== Plasmodium falciparum PF3D7_1202600 – Ribosome quality control complex subunit 2 ==

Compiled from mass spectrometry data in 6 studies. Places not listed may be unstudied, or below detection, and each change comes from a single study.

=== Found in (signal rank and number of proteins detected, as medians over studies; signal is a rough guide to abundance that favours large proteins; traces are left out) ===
• stage V gametocytes; rank 760 of 2300 (1 study)
• cultured cells (Plasmodium falciparum with Homo sapiens); rank 1200 of 2500 (1 study)
• cultured cells; rank 1500 of 3800 (2 studies, 1400 to 1700)
• gametocytes; rank 1700 of 4300 (1 study)
• asexual blood stage (Plasmodium falciparum with Homo sapiens); rank 2000 of 5900 (1 study)

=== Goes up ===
• Plasmodium falciparum IGP2 gametocytes in cultured human red blood cells | DPL deletion vs wild type, day 9 | 1.5× (n=4)

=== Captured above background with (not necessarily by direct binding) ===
• streptavidin pull-downs from Plasmodium falciparum 3D7-iGP stage III gametocytes grown in human erythrocytes | SPM3-BirA*-GFP pull-down vs parental control pull-down | 2.5× (n=3)